Heat shock cognate 71 kDa protein (HSPA8) in Homo sapiens [P11142] (entries 1 to 269 of 1619)

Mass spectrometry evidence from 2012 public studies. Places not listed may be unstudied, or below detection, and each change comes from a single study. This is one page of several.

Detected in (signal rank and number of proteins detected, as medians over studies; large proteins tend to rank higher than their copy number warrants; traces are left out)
* KBM-7 cells | rank 2 of 7500 (1 study)
* TEX cells | rank 2 of 6800 (1 study)
* OCI-Ly1 cells | rank 3 of 7900 (1 study)
* WM239A cells | rank 3 of 7200 (1 study)
* cortical plate | rank 2 of 2600 (1 study)
* LS1034 cells | rank 4 of 7900 (1 study)
* nasal epithelium ALI culture | rank 3 of 4300 (1 study)
* UPMD2 cells | rank 3 of 3200 (1 study)
* PC-3 and PC-3M cells | rank 3 of 2600 (1 study)
* HLE-B3 cells | rank 4 of 4600 (1 study)
* Kasumi-1 cells | rank 4 of 4500 (3 studies, 2 to 13)
* nasal epithelium ALI culture (Homo sapiens with Severe acute respiratory syndrome coronavirus 2) | rank 4 of 4300 (1 study)
* mammary epithelial and breast cancer cell lines | rank 4 of 4300 (1 study)
* fibroblasts (Homo sapiens with human cytomegalovirus) | rank 5 of 6600 (1 study)
* PSN1 cells | rank 6 of 8900 (1 study)
* UT-7 cells | rank 5 of 5900 (1 study)
* THP-1 cells (Homo sapiens with Semliki Forest virus) | rank 5 of 4900 (1 study)
* 92-1 cells | rank 4 of 2900 (1 study)
* OCI-AML2 cells | rank 6 of 5200 (2 studies, 2 to 9)
* OCI-AML3 cells | rank 5 of 4300 (3 studies, 3 to 21)
* LS180 cells | rank 8 of 11000 (1 study)
* MM6 cells | rank 6 of 5900 (1 study)
* SET-2 cells | rank 6 of 5900 (1 study)
* MEL202 R625G-DEG cells | rank 7 of 7900 (1 study)
* ventricular zone | rank 4 of 2600 (1 study)
* HaCaT cells (Homo sapiens with Human alphaherpesvirus 1) | rank 6 of 5800 (1 study)
* 451Lu cells | rank 5 of 4000 (1 study)
* LUHMES cells | rank 6 of 4700 (2 studies, 1 to 10)
* LX-2 cells | rank 7 of 7300 (2 studies)
* HFFF2 cells (Homo sapiens with Human betaherpesvirus 5) | rank 7 of 6800 (1 study)
* UPMM3 cells | rank 5 of 3200 (1 study)
* SK-N-SH cells (Homo sapiens with Japanese encephalitis virus) | rank 5 of 3200 (1 study)
* NALM-6 cells | rank 8 of 8100 (1 study)
* SKM-1 cells | rank 7 of 6000 (1 study)
* A673 cells | rank 7 of 5900 (2 studies)
* SD-1 cells | rank 7 of 5700 (1 study)
* H1792 cells | rank 5 of 2900 (1 study)
* Ewing sarcoma xenograft tumors (Homo sapiens with Mus musculus) | rank 7 of 5600 (1 study)
* 1321N1 cells | rank 10 of 11000 (1 study)
* MDA-MB-436 cells | rank 4 of 1600 (1 study)
* NLF cells | rank 6 of 3600 (1 study)
* A431/CCKBR cells | rank 6 of 3500 (1 study)
* KMS-34 cells | rank 7 of 4700 (1 study)
* KG-1 cells | rank 8 of 6000 (1 study)
* SW48 cells | rank 6 of 3400 (1 study)
* KG-1a cells | rank 8 of 6000 (1 study)
* OCI-AML5 cells | rank 8 of 5900 (1 study)
* EOL-1 cells | rank 8 of 5900 (1 study)
* SQ20B cells | rank 6 of 3200 (1 study)
* SK-N-SH cells (Homo sapiens with West Nile virus) | rank 6 of 3200 (1 study)
* VCaP cells | rank 9 of 7100 (1 study)
* HAP1 cells | rank 9 of 7100 (11 studies, middle half 8 to 14)
* stem cell-derived cerebral organoids | rank 8 of 5600 (1 study)
* CD34+ hematopoietic stem/progenitor cells | rank 9 of 7000 (1 study)
* cultured breast cell line | rank 9 of 6900 (1 study)
* cancer cell lines | rank 9 of 6900 (2 studies, 7 to 11)
* WaGa cells (Homo sapiens with Merkel cell polyomavirus) | rank 7 of 4200 (1 study)
* LS174T cells | rank 8 of 4700 (2 studies, 3 to 12)
* Flp-In T-REx 293 cells | rank 10 of 8300 (1 study)
* HFFF-TERT fibroblasts (Homo sapiens with Human betaherpesvirus 5) | rank 10 of 7000 (2 studies, 8 to 11)
* CHP-212 cells | rank 5 of 1900 (1 study)
* Mono-Mac-6 cells | rank 9 of 6000 (1 study)
* Ewing sarcoma cells | rank 10 of 7300 (1 study)
* SK-N-SH cells (Homo sapiens with Severe acute respiratory syndrome coronavirus 2) | rank 8 of 4600 (1 study)
* induced pluripotent stem cells | rank 10 of 7200 (19 studies, middle half 6 to 24)
* HBEC3-KT cells | rank 8 of 4600 (1 study)
* SIG-M5 cells | rank 9 of 5800 (1 study)
* HEL92.1.7 cells | rank 9 of 5800 (1 study)
* hESC-derived organoids | rank 10 of 7200 (1 study)
* DKFZ-BT40 cells | rank 9 of 5600 (1 study)
* KM12L4a cells | rank 9 of 5600 (1 study)
* tumor pericytes | rank 9 of 5600 (1 study)
* WM-266-4 cells | rank 6 of 2500 (1 study)
* KM12 cells | rank 9 of 5500 (2 studies, 6 to 12)
* HK-2 cells (Homo sapiens with Severe acute respiratory syndrome coronavirus 2) | rank 8 of 4300 (1 study)
* SK-N-SH cells | rank 7 of 3300 (1 study)
* LNCaP AI cells | rank 10 of 6700 (1 study)
* naive pluripotent stem cells | rank 8 of 4300 (1 study)
* OECM-1 cells | rank 10 of 6700 (1 study)
* U1 cells (Homo sapiens with Human immunodeficiency virus 1) | rank 10 of 6400 (1 study)
* SH-SY5Y cells | rank 10 of 7100 (16 studies, middle half 5 to 20)
* kidney tubular epithelial cells | rank 12 of 9200 (1 study)
* HMy2.C1R cells | rank 11 of 7700 (1 study)
* hippocampal graft (Homo sapiens with Mus musculus) | rank 11 of 7600 (1 study)
* GP2d cells | rank 10 of 6200 (1 study)
* MOLT-4 cells | rank 10 of 5600 (2 studies, 7 to 12)
* colon cancer cells | rank 10 of 6100 (1 study)
* UPMM2 cells | rank 7 of 3000 (1 study)
* NBL-S cells | rank 8 of 3900 (1 study)
* HCT116 cells | rank 9 of 4900 (33 studies, middle half 5 to 12)
* SW1463 cells | rank 12 of 8600 (1 study)
* THP-1 macrophages (Homo sapiens with Vaccinia virus) | rank 11 of 7200 (1 study)
* embryonic stem cells | rank 11 of 7100 (6 studies, 6 to 18)
* ME-1 cells | rank 10 of 5800 (1 study)
* SiHa cells | rank 5 of 1400 (1 study)
* Hs 766T cells | rank 6 of 2400 (2 studies, 6 to 7)
* SEM cells | rank 12 of 8100 (1 study)
* Jurkat cells | rank 10 of 5600 (19 studies, middle half 4 to 18)
* MDA-MB-435 cells | rank 6 of 2000 (1 study)
* CHLA-266 cells | rank 7 of 2700 (1 study)
* SK-N-BE(2) cells (Homo sapiens with Human alphaherpesvirus 3) | rank 10 of 5600 (1 study)
* patient-derived tumoroids | rank 11 of 6600 (1 study)
* C-33 A cells | rank 5 of 1400 (1 study)
* SeAx cells | rank 8 of 3500 (1 study)
* AC16 cells (Homo sapiens with Severe acute respiratory syndrome coronavirus 2) | rank 9 of 4400 (1 study)
* MD55A3 cells | rank 12 of 7700 (1 study)
* A549 cells (Homo sapiens with Simian adenovirus Y25 with Severe acute respiratory syndrome coronavirus 2) | rank 11 of 6400 (1 study)
* iPSC-derived astrocytes (Homo sapiens with JC polyomavirus) | rank 12 of 7600 (1 study)
* RKO cells | rank 10 of 5200 (9 studies, middle half 6 to 14)
* NCI-H1650 cells | rank 8 of 3300 (1 study)
* gingival fibroblasts (Homo sapiens with Human alphaherpesvirus 1) | rank 10 of 5200 (1 study)
* ECRF24 cells | rank 8 of 3300 (1 study)
* trophectoderm-like cells | rank 13 of 8600 (1 study)
* H1299 cells | rank 12 of 7300 (3 studies, 4 to 63)
* 2102Ep cells | rank 8 of 3200 (1 study)
* U-937 cells | rank 10 of 4900 (7 studies, 7 to 16)
* induced neurons | rank 11 of 5900 (5 studies, 2 to 52)
* ES-2 cells | rank 10 of 4800 (1 study)
* NT2-D1 cells | rank 10 of 4800 (1 study)
* C-28/I2 cells | rank 9 of 3800 (1 study)
* DLD-1 cells | rank 9 of 3800 (9 studies, middle half 8 to 13)
* A375 cells | rank 11 of 5600 (16 studies, middle half 7 to 21)
* Caco-2 cells (Homo sapiens with Severe acute respiratory syndrome coronavirus 2) | rank 10 of 5100 (4 studies, 8 to 16)
* SK-N-BE(2) cells | rank 12 of 6600 (2 studies)
* bone marrow stromal stem cells | rank 9 of 3700 (1 study)
* Ramos cells | rank 10 of 4500 (5 studies, 8 to 22)
* SW480 cells | rank 12 of 6500 (9 studies, middle half 6 to 18)
* OCI cells | rank 8 of 2900 (1 study)
* SK-MEL-28 cells | rank 12 of 7000 (2 studies, 11 to 14)
* BJ-5ta cells | rank 12 of 6400 (1 study)
* CA1 region of hippocampus | rank 11 of 5300 (1 study)
* MO3.13 cells | rank 6 of 1800 (4 studies, 3 to 22)
* IGROV1 cells | rank 11 of 5200 (1 study)
* cultured cancer cells | rank 14 of 8300 (1 study)
* ovarian clear cell carcinoma cells | rank 12 of 6100 (1 study)
* differentiated neural progenitor cells | rank 12 of 5900 (1 study)
* NIH:OVCAR-3 cells | rank 11 of 4900 (1 study)
* HEK293T cells | rank 11 of 4900 (49 studies, middle half 7 to 20)
* SNU-C5 cells | rank 14 of 8000 (1 study)
* SNU-C5 cells (Homo sapiens with Escherichia coli) | rank 15 of 9100 (1 study)
* neuroepithelial stem cells | rank 9 of 3200 (1 study)
* neural progenitor cells | rank 12 of 5700 (5 studies, 4 to 50)
* THP-1 macrophages | rank 11 of 4800 (11 studies, middle half 8 to 37)
* Flp-In 293 cells | rank 14 of 7700 (1 study)
* NCI-H838 cells | rank 9 of 3100 (1 study)
* SW620 cells | rank 12 of 5000 (6 studies, 6 to 28)
* THP-1 cells (Homo sapiens with Mycobacterium marinum) | rank 9 of 3100 (1 study)
* LNCaP cells | rank 12 of 5000 (8 studies, middle half 5 to 22)
* cerebral organoids | rank 12 of 5400 (9 studies, middle half 10 to 21)
* fibroblasts (Homo sapiens with Murine respirovirus) | rank 14 of 7300 (1 study)
* neural stem cells | rank 15 of 8400 (2 studies, 7 to 23)
* DU145 cells | rank 13 of 6200 (2 studies, 8 to 18)
* PeTa cells | rank 10 of 3700 (1 study)
* THP-1 cells | rank 11 of 4400 (20 studies, middle half 6 to 14)
* AC16 cells | rank 14 of 6500 (2 studies, 12 to 15)
* HUVEC-CS cells | rank 13 of 5900 (1 study)
* PLB-985 cells | rank 13 of 5900 (1 study)
* BE(2)-C cells | rank 12 of 5400 (2 studies, 10 to 15)
* HCCLM3 cells | rank 13 of 5800 (1 study)
* RS4;11 cells | rank 13 of 5800 (1 study)
* PL-21 cells | rank 13 of 5700 (1 study)
* H1688 cells | rank 8 of 2200 (1 study)
* iPSC-derived neurons | rank 14 of 6600 (5 studies, 12 to 44)
* iPSC-derived retinal pigment epithelium | rank 15 of 7600 (1 study)
* peripheral blood leukocytes | rank 11 of 4100 (1 study)
* entorhinal cortex | rank 12 of 4800 (1 study)
* pluripotent stem cells | rank 13 of 5600 (1 study)
* gastric cancer cell lines | rank 15 of 7500 (1 study)
* D283 Med cells | rank 17 of 9600 (1 study)
* JHOC-5 cells | rank 14 of 6900 (2 studies, 11 to 18)
* MV4-11 cells | rank 14 of 6300 (6 studies, 4 to 26)
* SU-DIPGXIII cells | rank 9 of 2600 (1 study)
* ACH-3P cells | rank 9 of 2600 (1 study)
* NCI-H1568 cells | rank 15 of 7200 (1 study)
* SUIT-2 cells | rank 8 of 2300 (2 studies, 6 to 11)
* glioma stem cells | rank 15 of 7000 (3 studies, 12 to 24)
* HPDE cells | rank 9 of 2500 (1 study)
* GSC456 glioblastoma stem cells | rank 15 of 7000 (1 study)
* HEK293T cells (Homo sapiens with Severe acute respiratory syndrome coronavirus 2) | rank 13 of 5200 (1 study)
* GAMG cells | rank 15 of 7000 (2 studies, 13 to 17)
* fibroblasts (Homo sapiens with Human betaherpesvirus 5) | rank 15 of 6900 (1 study)
* H4 cells | rank 13 of 5100 (1 study)
* MelJuSo cells | rank 13 of 5000 (2 studies, 12 to 14)
* CaOV3 cells | rank 13 of 5000 (1 study)
* breast cell lines | rank 9 of 2300 (1 study)
* T-ALL cells | rank 13 of 4800 (2 studies, 9 to 17)
* ACHN cells | rank 11 of 3400 (1 study)
* embryoid bodies | rank 16 of 7200 (1 study)
* lymphoma cell lines | rank 18 of 9100 (1 study)
* ERα-CALUX cells | rank 13 of 4700 (1 study)
* NUGC cells | rank 9 of 2200 (1 study)
* C1R cells | rank 9 of 2200 (1 study)
* pancreatic neuroendocrine neoplasm | rank 16 of 7000 (1 study)
* metastatic pancreatic ductal adenocarcinoma tumor | rank 16 of 7000 (1 study)
* JSQ-3 cells | rank 11 of 3300 (1 study)
* iPSC-derived cardiac cells | rank 16 of 6800 (1 study)
* differentiated neurons | rank 11 of 3200 (1 study)
* U2OS cells | rank 14 of 5200 (18 studies, middle half 10 to 25)
* K562 cells | rank 15 of 5900 (23 studies, middle half 6 to 22)
* BT-549 cells | rank 15 of 5900 (4 studies, 7 to 39)
* KURAMOCHI cells | rank 14 of 5100 (1 study)
* HT-1080 cells | rank 14 of 5000 (5 studies, 4 to 5900)
* DKFZ-BT66 cells | rank 15 of 5700 (1 study)
* Huh7 cells (Homo sapiens with SARS coronavirus) | rank 16 of 6500 (1 study)
* medulloblastoma | rank 18 of 7700 (2 studies, 15 to 20)
* OV81.2 cells | rank 17 of 7200 (1 study)
* brainstem organoids | rank 11 of 3000 (1 study)
* JeKo-1 cells | rank 15 of 5500 (1 study)
* QH cells | rank 12 of 3500 (1 study)
* MDA-MB-231 cells | rank 13 of 4100 (40 studies, middle half 9 to 20)
* U251 cells | rank 15 of 5400 (3 studies, 15 to 65)
* hematopoietic stem cells | rank 12 of 3500 (1 study)
* HFFF-TERT fibroblasts (Homo sapiens with Vaccinia virus) | rank 17 of 6900 (2 studies, 16 to 18)
* liver sinusoidal endothelial cells | rank 17 of 6800 (1 study)
* iPSC-derived podocytes | rank 12 of 3400 (1 study)
* HUVEC | rank 16 of 6000 (7 studies, 11 to 50)
* dorsolateral prefrontal cortex | rank 11 of 2800 (1 study)
* low-grade serous ovarian cancer cells | rank 12 of 3400 (1 study)
* LM3 cells | rank 15 of 5300 (1 study)
* prostate tumor xenograft | rank 8 of 1500 (1 study)
* MKL-1 cells (Homo sapiens with Merkel cell polyomavirus) | rank 13 of 3900 (1 study)
* pancreatic duct-like organoids | rank 15 of 5200 (2 studies, 7 to 23)
* EGI-1 cells | rank 16 of 5800 (1 study)
* HFFF-TERT fibroblasts (Homo sapiens with human cytomegalovirus) | rank 16 of 5800 (1 study)
* MCF7 cells | rank 14 of 4100 (38 studies, middle half 9 to 21)
* MNT-1 cells | rank 16 of 5800 (2 studies, 13 to 19)
* A2780 cells | rank 16 of 6100 (4 studies, 10 to 22)
* PANC-1 cells | rank 13 of 3800 (10 studies, middle half 11 to 14)
* MKN cells | rank 10 of 2200 (1 study)
* hTERT RPE-1 cells | rank 18 of 7100 (3 studies, 15 to 21)
* neural stem cell spheroids | rank 11 of 2600 (1 study)
* brain microvascular endothelial cells | rank 15 of 4900 (5 studies, 11 to 19)
* Huh7 cells (Homo sapiens with Severe acute respiratory syndrome coronavirus 2) | rank 16 of 5900 (2 studies, 10 to 23)
* U-87 MG cells | rank 16 of 5200 (4 studies, 13 to 56)
* HEL cells | rank 16 of 5500 (1 study)
* low-grade serous ovarian carcinoma cell lines | rank 16 of 5500 (1 study)
* 2-cell embryo | rank 17 of 6100 (1 study)
* 293T cells | rank 16 of 5400 (2 studies, 9 to 23)
* KM12C cells | rank 18 of 6800 (1 study)
* germinal vesicle oocytes | rank 17 of 6000 (1 study)
* BEAS-2B cells | rank 11 of 2500 (3 studies, 7 to 27)
* EBC-1 cells | rank 16 of 5000 (2 studies, 14 to 17)
* EA.hy926 cells | rank 20 of 7900 (2 studies, 18 to 21)
* Hs 578T cells | rank 16 of 5600 (2 studies, 8 to 25)
* IMR-90 cells | rank 19 of 7500 (1 study)
* dermal lymphatic endothelial cells | rank 15 of 4600 (1 study)
* 1BR3-hTERT cells | rank 19 of 7400 (1 study)
* HL-60 cells | rank 15 of 4600 (6 studies, 6 to 69)
* HMC3 cells | rank 20 of 8100 (2 studies, 17 to 23)
* HEK293 cells | rank 16 of 5200 (49 studies, middle half 10 to 23)
* A549 cells | rank 18 of 6200 (32 studies, middle half 11 to 26)
* SiHa cells (Homo sapiens with Human papillomavirus type 16) | rank 14 of 3900 (1 study)
* MIA PaCa-2 cells | rank 16 of 5100 (13 studies, middle half 11 to 23)
* SK-MEL-147 cells | rank 20 of 8000 (1 study)
* iPSC-derived myoblasts | rank 17 of 5700 (1 study)
* UM-UC-3 cells | rank 14 of 4100 (2 studies, 9 to 20)
* SCC61 cells | rank 13 of 3300 (1 study)
* pancreatic cancer cells | rank 18 of 6300 (3 studies, 16 to 40)
* NCI-H929 cells | rank 21 of 8500 (1 study)
* perirhinal cortex | rank 16 of 4900 (1 study)
* bladder cancer cell lines | rank 16 of 4900 (1 study)
* T47D cells | rank 15 of 4300 (8 studies, middle half 10 to 20)
* H441 cells | rank 20 of 7600 (3 studies, 8 to 37)
* OVCAR-8 cells | rank 18 of 6000 (3 studies, 10 to 28)
* LP-1 cells | rank 21 of 8100 (1 study)
* WPMY-1 cells | rank 13 of 3100 (1 study)
* NCH82 cells | rank 12 of 2600 (1 study)
* OE33 cells | rank 16 of 4600 (2 studies, 14 to 18)
* cortical neurons | rank 11 of 2200 (1 study)